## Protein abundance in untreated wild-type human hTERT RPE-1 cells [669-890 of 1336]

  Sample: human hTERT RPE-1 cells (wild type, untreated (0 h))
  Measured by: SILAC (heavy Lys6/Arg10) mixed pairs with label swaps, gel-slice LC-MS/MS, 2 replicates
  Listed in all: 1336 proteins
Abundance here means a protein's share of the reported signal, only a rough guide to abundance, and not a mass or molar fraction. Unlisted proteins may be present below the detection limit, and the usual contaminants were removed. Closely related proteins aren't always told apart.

| gene | protein | abundance (ppm) | found in |
| --- | --- | --- | --- |
| YKT6 | Synaptobrevin homolog YKT6 | 74 | 2/2 |
| MOGS | Mannosyl-oligosaccharide glucosidase | 73 | 2/2 |
| AIMP1 | Aminoacyl tRNA synthase complex-interacting multifunctional protein 1 | 72 | 2/2 |
| ATAD3B | ATPase family AAA domain-containing protein 3B | 72 | 2/2 |
| PRMT5 | Protein arginine N-methyltransferase 5 | 72 | 2/2 |
| CHCHD3 | MICOS complex subunit MIC19 | 72 | 2/2 |
| HYOU1 | Hypoxia up-regulated protein 1 | 72 | 2/2 |
| GET3 | ATPase GET3 | 71 | 2/2 |
| SEC61B | Protein transport protein Sec61 subunit beta | 71 | 2/2 |
| NUP93 | Nuclear pore complex protein Nup93 | 71 | 2/2 |
| TES | Testin | 70 | 2/2 |
| ATP5PB | ATP synthase peripheral stalk subunit b, mitochondrial | 70 | 2/2 |
| NAMPT | Nicotinamide phosphoribosyltransferase | 69 | 2/2 |
| H2AC18 | Histone H2A type 2-A | 69 | 2/2 |
| EIF3K | Eukaryotic translation initiation factor 3 subunit K | 68 | 2/2 |
| CTNND1 | Catenin delta-1 | 68 | 2/2 |
| UPF1 | Regulator of nonsense transcripts 1 | 68 | 2/2 |
| SEC11A | Signal peptidase complex catalytic subunit SEC11A | 68 | 2/2 |
| EFTUD2 | 116 kDa U5 small nuclear ribonucleoprotein component | 68 | 2/2 |
| VDAC3 | Non-selective voltage-gated ion channel VDAC3 | 68 | 2/2 |
| USP14 | Ubiquitin carboxyl-terminal hydrolase 14 | 67 | 2/2 |
| TWF2 | Twinfilin-2 | 67 | 2/2 |
| PSMD4 | 26S proteasome non-ATPase regulatory subunit 4 | 67 | 2/2 |
| MSH2 | DNA mismatch repair protein Msh2 | 66 | 2/2 |
| HEXA | Beta-hexosaminidase subunit alpha | 66 | 2/2 |
| PSMD8 | 26S proteasome non-ATPase regulatory subunit 8 | 66 | 2/2 |
| MGST1 | Microsomal glutathione S-transferase 1 | 66 | 2/2 |
| DNM2 | Dynamin-2 | 65 | 2/2 |
| MT-CO2 | Cytochrome c oxidase subunit 2 | 65 | 2/2 |
| G3BP2 | Ras GTPase-activating protein-binding protein 2 | 65 | 2/2 |
| PRKAR1A | cAMP-dependent protein kinase type I-alpha regulatory subunit | 65 | 2/2 |
| ST13 | Hsc70-interacting protein | 65 | 2/2 |
| TPM4 | Tropomyosin alpha-4 chain | 65 | 2/2 |
| NCLN | BOS complex subunit NCLN | 65 | 2/2 |
| RHOA | Transforming protein RhoA | 65 | 2/2 |
| SF3A3 | Splicing factor 3A subunit 3 | 64 | 2/2 |
| ATP5MF | ATP synthase F(0) complex subunit f, mitochondrial | 64 | 2/2 |
| CALD1 | Caldesmon | 64 | 2/2 |
| PES1 | Pescadillo homolog | 64 | 2/2 |
| AP2M1 | AP-2 complex subunit mu | 64 | 2/2 |
| PTPN1 | Tyrosine-protein phosphatase non-receptor type 1 | 63 | 2/2 |
| LASP1 | LIM and SH3 domain protein 1 | 62 | 2/2 |
| RPS27L | Ribosomal protein eS27-like | 62 | 2/2 |
| GSS | Glutathione synthetase | 62 | 2/2 |
| PAFAH1B2 | Platelet-activating factor acetylhydrolase IB subunit alpha2 | 62 | 2/2 |
| DECR1 | 2,4-dienoyl-CoA reductase [(3E)-enoyl-CoA-producing], mitochondrial | 62 | 2/2 |
| STOML2 | Stomatin-like protein 2, mitochondrial | 61 | 2/2 |
| ESYT1 | Extended synaptotagmin-1 | 61 | 2/2 |
| PCYT1A | Choline-phosphate cytidylyltransferase A | 61 | 2/2 |
| PSPC1 | Paraspeckle component 1 | 60 | 2/2 |
| U2AF2 | Splicing factor U2AF 65 kDa subunit | 60 | 2/2 |
| DDX6 | Probable ATP-dependent RNA helicase DDX6 | 60 | 2/2 |
| CYB5R3 | NADH-cytochrome b5 reductase 3 | 60 | 2/2 |
| HSD17B4 | Peroxisomal multifunctional enzyme type 2 | 60 | 2/2 |
| API5 | Apoptosis inhibitor 5 | 59 | 2/2 |
| PPP5C | Serine/threonine-protein phosphatase 5 | 59 | 2/2 |
| VPS26A | Vacuolar protein sorting-associated protein 26A | 59 | 2/2 |
| BZW2 | eIF5-mimic protein 1 | 59 | 2/2 |
| PRDX4 | Peroxiredoxin-4 | 59 | 2/2 |
| SEC23A | Protein transport protein Sec23A | 59 | 2/2 |
| HK2 | Hexokinase-2 | 58 | 2/2 |
| EPRS1 | Bifunctional glutamate/proline--tRNA ligase | 58 | 2/2 |
| SARS1 | Serine--tRNA ligase, cytoplasmic | 58 | 2/2 |
| SCFD1 | Sec1 family domain-containing protein 1 | 58 | 2/2 |
| ATL3 | Atlastin-3 | 58 | 2/2 |
| DDX56 | Probable ATP-dependent RNA helicase DDX56 | 58 | 2/2 |
| RBM3 | RNA-binding protein 3 | 57 | 2/2 |
| DHX30 | ATP-dependent RNA helicase DHX30 | 57 | 2/2 |
| BRIX1 | Ribosome biogenesis protein BRX1 homolog | 57 | 2/2 |
| NAP1L4 | Nucleosome assembly protein 1-like 4 | 57 | 2/2 |
| GOLT1B | Vesicle transport protein GOT1B | 56 | 2/2 |
| CYC1 | Cytochrome c1, heme protein, mitochondrial | 56 | 2/2 |
| ALDH9A1 | 4-trimethylaminobutyraldehyde dehydrogenase | 56 | 2/2 |
| VARS1 | Valine--tRNA ligase | 56 | 2/2 |
| NUMA1 | Nuclear mitotic apparatus protein 1 | 56 | 2/2 |
| RANBP1 | Ran-specific GTPase-activating protein | 56 | 2/2 |
| SRSF10 | Serine/arginine-rich splicing factor 10 | 56 | 2/2 |
| DNAJC9 | DnaJ homolog subfamily C member 9 | 55 | 2/2 |
| HMGB2 | High mobility group protein B2 | 55 | 2/2 |
| SNRPG | Small nuclear ribonucleoprotein G | 54 | 2/2 |
| GBE1 | 1,4-alpha-glucan-branching enzyme | 54 | 2/2 |
| CNN2 | Calponin-2 | 54 | 2/2 |
| PRXL2A | Peroxiredoxin-like 2A | 54 | 2/2 |
| TARDBP | TAR DNA-binding protein 43 | 54 | 2/2 |
| ECH1 | Delta(3,5)-Delta(2,4)-dienoyl-CoA isomerase, mitochondrial | 54 | 2/2 |
| XRN2 | 5'-3' exoribonuclease 2 | 54 | 2/2 |
| PPP1CB | Serine/threonine-protein phosphatase PP1-beta catalytic subunit | 53 | 2/2 |
| ERP29 | Endoplasmic reticulum resident protein 29 | 53 | 2/2 |
| CTNNA1 | Catenin alpha-1 | 53 | 2/2 |
| AKR7A2 | Aflatoxin B1 aldehyde reductase member 2 | 52 | 2/2 |
| UBA2 | SUMO-activating enzyme subunit 2 | 52 | 2/2 |
| SQSTM1 | Sequestosome-1 | 52 | 2/2 |
| M6PR | Cation-dependent mannose-6-phosphate receptor | 52 | 2/2 |
| TXNDC17 | Thioredoxin domain-containing protein 17 | 52 | 2/2 |
| ALDH1B1 | Aldehyde dehydrogenase X, mitochondrial | 51 | 2/2 |
| CPOX | Oxygen-dependent coproporphyrinogen-III oxidase, mitochondrial | 51 | 2/2 |
| NAT10 | RNA cytidine acetyltransferase | 51 | 2/2 |
| POTEKP | Putative beta-actin-like protein 3 | 51 | 2/2 |
| EMG1 | Ribosomal RNA small subunit methyltransferase NEP1 | 51 | 2/2 |
| ABCF2 | ATP-binding cassette sub-family F member 2 | 51 | 2/2 |
| BOLA2 | BolA-like protein 2 | 50 | 2/2 |
| THRAP3 | Thyroid hormone receptor-associated protein 3 | 50 | 2/2 |
| RBBP4 | Histone-binding protein RBBP4 | 50 | 2/2 |
| MOB1B | MOB kinase activator 1B | 49 | 2/2 |
| HDAC1 | Histone deacetylase 1 | 49 | 2/2 |
| SEC61A1 | Protein transport protein Sec61 subunit alpha isoform 1 | 49 | 2/2 |
| CORO1B | Coronin-1B | 49 | 2/2 |
| SH3GL1 | Endophilin-A2 | 49 | 2/2 |
| PRPF8 | Pre-mRNA-processing-splicing factor 8 | 48 | 2/2 |
| AHCYL1 | S-adenosylhomocysteine hydrolase-like protein 1 | 48 | 2/2 |
| HADH | Hydroxyacyl-coenzyme A dehydrogenase, mitochondrial | 48 | 2/2 |
| GSPT1 | Eukaryotic peptide chain release factor GTP-binding subunit ERF3A | 48 | 2/2 |
| IVD | Isovaleryl-CoA dehydrogenase, mitochondrial | 47 | 2/2 |
| RDX | Radixin | 47 | 2/2 |
| ELOB | Elongin-B | 46 | 2/2 |
| CAT | Catalase | 46 | 2/2 |
| NAA50 | N-alpha-acetyltransferase 50 | 46 | 2/2 |
| MYL12A | Myosin regulatory light chain 12A | 46 | 2/2 |
| VAMP3 | Vesicle-associated membrane protein 3 | 46 | 2/2 |
| DIS3 | Exosome complex exonuclease RRP44 | 46 | 2/2 |
| PABPN1 | Polyadenylate-binding protein 2 | 45 | 2/2 |
| NUDT5 | ADP-sugar pyrophosphatase | 45 | 2/2 |
| ARL3 | ADP-ribosylation factor-like protein 3 | 45 | 2/2 |
| SERPINB6 | Serpin B6 | 45 | 2/2 |
| SRSF6 | Serine/arginine-rich splicing factor 6 | 45 | 2/2 |
| COPE | Coatomer subunit epsilon | 45 | 2/2 |
| PAPSS2 | Bifunctional 3'-phosphoadenosine 5'-phosphosulfate synthase 2 | 45 | 2/2 |
| PURB | Transcriptional regulator protein Pur-beta | 44 | 2/2 |
| FUBP3 | Far upstream element-binding protein 3 | 44 | 2/2 |
| EIF3J | Eukaryotic translation initiation factor 3 subunit J | 44 | 2/2 |
| XPNPEP1 | Xaa-Pro aminopeptidase 1 | 44 | 2/2 |
| FKBP1A | Peptidyl-prolyl cis-trans isomerase FKBP1A | 44 | 2/2 |
| MAGOHB | Protein mago nashi homolog 2 | 44 | 2/2 |
| PRPF40A | Pre-mRNA-processing factor 40 homolog A | 44 | 2/2 |
| ACO2 | Aconitate hydratase, mitochondrial | 43 | 2/2 |
| EMD | Emerin | 43 | 2/2 |
| SERPINE1 | Plasminogen activator inhibitor 1 | 43 | 2/2 |
| CSNK2A2 | Casein kinase II subunit alpha' | 43 | 2/2 |
| PPP2R2A | Serine/threonine-protein phosphatase 2A 55 kDa regulatory subunit B alpha isoform | 43 | 2/2 |
| ATXN2L | Ataxin-2-like protein | 43 | 2/2 |
| RPL29 | Large ribosomal subunit protein eL29 | 43 | 2/2 |
| HNRNPDL | Heterogeneous nuclear ribonucleoprotein D-like | 43 | 2/2 |
| ALYREF | THO complex subunit 4 | 42 | 2/2 |
| SEC31A | Protein transport protein Sec31A | 41 | 2/2 |
| RAB10 | Ras-related protein Rab-10 | 41 | 2/2 |
| EMC1 | ER membrane protein complex subunit 1 | 41 | 2/2 |
| PSMB7 | Proteasome subunit beta type-7 | 41 | 2/2 |
| LYAR | Cell growth-regulating nucleolar protein | 40 | 2/2 |
| RRAS2 | Ras-related protein R-Ras2 | 40 | 2/2 |
| TPP1 | Tripeptidyl-peptidase 1 | 40 | 2/2 |
| THY1 | Thy-1 membrane glycoprotein | 40 | 2/2 |
| MAT2B | Methionine adenosyltransferase 2 subunit beta | 40 | 2/2 |
| RHOG | Rho-related GTP-binding protein RhoG | 39 | 2/2 |
| DDT | D-dopachrome decarboxylase | 39 | 2/2 |
| MYH10 | Myosin-10 | 39 | 2/2 |
| PSME2 | Proteasome activator complex subunit 2 | 39 | 2/2 |
| IDH3A | Isocitrate dehydrogenase [NAD] subunit alpha, mitochondrial | 39 | 2/2 |
| PGM1 | Phosphoglucomutase-1 | 39 | 2/2 |
| HMOX2 | Heme oxygenase 2 | 39 | 2/2 |
| BAX | Apoptosis regulator BAX | 38 | 2/2 |
| UCHL3 | Ubiquitin carboxyl-terminal hydrolase isozyme L3 | 38 | 2/2 |
| PSMB2 | Proteasome subunit beta type-2 | 38 | 2/2 |
| NEDD8 | Ubiquitin-like protein NEDD8 | 38 | 2/2 |
| PTRH2 | Peptidyl-tRNA hydrolase 2, mitochondrial | 37 | 2/2 |
| ARPC5L | Actin-related protein 2/3 complex subunit 5-like protein | 37 | 2/2 |
| TXNL1 | Thioredoxin-like protein 1 | 37 | 2/2 |
| CHORDC1 | Cysteine and histidine-rich domain-containing protein 1 | 37 | 2/2 |
| VAPB | Vesicle-associated membrane protein-associated protein B/C | 36 | 2/2 |
| SEC24C | Protein transport protein Sec24C | 36 | 2/2 |
| SFXN1 | Sideroflexin-1 | 36 | 2/2 |
| VASP | Vasodilator-stimulated phosphoprotein | 36 | 2/2 |
| VRK1 | Serine/threonine-protein kinase VRK1 | 36 | 2/2 |
| RPRD1B | Regulation of nuclear pre-mRNA domain-containing protein 1B | 35 | 2/2 |
| SRP54 | Signal recognition particle subunit SRP54 | 35 | 2/2 |
| CAPNS1 | Calpain small subunit 1 | 34 | 2/2 |
| ELOC | Elongin-C | 34 | 2/2 |
| STAU1 | Double-stranded RNA-binding protein Staufen homolog 1 | 34 | 2/2 |
| TIAL1 | Nucleolysin TIAR | 34 | 2/2 |
| PGLS | 6-phosphogluconolactonase | 34 | 2/2 |
| UBE2M | NEDD8-conjugating enzyme Ubc12 | 34 | 2/2 |
| ATP6V1E1 | V-type proton ATPase subunit E 1 | 34 | 2/2 |
| TOMM40 | Mitochondrial import receptor subunit TOM40 homolog | 34 | 2/2 |
| CMPK1 | UMP-CMP kinase | 34 | 2/2 |
| NOC2L | Nucleolar complex protein 2 homolog | 34 | 2/2 |
| SAFB | Scaffold attachment factor B1 | 34 | 2/2 |
| SNX6 | Sorting nexin-6 | 33 | 2/2 |
| GRWD1 | Glutamate-rich WD repeat-containing protein 1 | 33 | 2/2 |
| EIF2B2 | Translation initiation factor eIF2B subunit beta | 33 | 2/2 |
| ASNS | Asparagine synthetase [glutamine-hydrolyzing] | 33 | 2/2 |
| FERMT2 | Fermitin family homolog 2 | 33 | 2/2 |
| CTSA | Lysosomal protective protein | 33 | 2/2 |
| NOL6 | Nucleolar protein 6 | 33 | 2/2 |
| PPP1CA | Serine/threonine-protein phosphatase PP1-alpha catalytic subunit | 33 | 2/2 |
| GFUS | GDP-L-fucose synthase | 33 | 2/2 |
| MAPK1 | Mitogen-activated protein kinase 1 | 33 | 2/2 |
| SRPRA | Signal recognition particle receptor subunit alpha | 33 | 2/2 |
| HP1BP3 | Heterochromatin protein 1-binding protein 3 | 32 | 2/2 |
| BYSL | Bystin | 32 | 2/2 |
| COX6C | Cytochrome c oxidase subunit 6C | 32 | 2/2 |
| PAK2 | Serine/threonine-protein kinase PAK 2 | 32 | 2/2 |
| TTLL12 | Tubulin--tyrosine ligase-like protein 12 | 32 | 2/2 |
| DHCR7 | 7-dehydrocholesterol reductase | 32 | 1/2 |
| MSH6 | DNA mismatch repair protein Msh6 | 32 | 2/2 |
| SCO1 | Protein SCO1 homolog, mitochondrial | 31 | 2/2 |
| MTHFD2 | Bifunctional methylenetetrahydrofolate dehydrogenase/cyclohydrolase, mitochondrial | 31 | 2/2 |
| LONP1 | Lon protease homolog, mitochondrial | 31 | 2/2 |
| STAT1 | Signal transducer and activator of transcription 1-alpha/beta | 31 | 2/2 |
| DSTN | Destrin | 31 | 2/2 |
| STK24 | Serine/threonine-protein kinase 24 | 31 | 2/2 |
| PGAM5 | Serine/threonine-protein phosphatase PGAM5, mitochondrial | 31 | 2/2 |
| KPNA3 | Importin subunit alpha-4 | 31 | 2/2 |
| THBS1 | Thrombospondin-1 | 30 | 2/2 |
| GDI1 | Rab GDP dissociation inhibitor alpha | 30 | 2/2 |
| GFM1 | Elongation factor G, mitochondrial | 30 | 2/2 |
| HINT1 | Adenosine 5'-monophosphoramidase HINT1 | 30 | 1/2 |
| AGPS | Alkyldihydroxyacetonephosphate synthase, peroxisomal | 30 | 2/2 |
| LMAN1 | Protein ERGIC-53 | 30 | 2/2 |
| AIFM1 | Apoptosis-inducing factor 1, mitochondrial | 30 | 2/2 |
| ERP44 | Endoplasmic reticulum resident protein 44 | 30 | 2/2 |
| NIFK | MKI67 FHA domain-interacting nucleolar phosphoprotein | 29 | 2/2 |
| RDH11 | Retinol dehydrogenase 11 | 29 | 2/2 |
| CIRBP | Cold-inducible RNA-binding protein | 29 | 2/2 |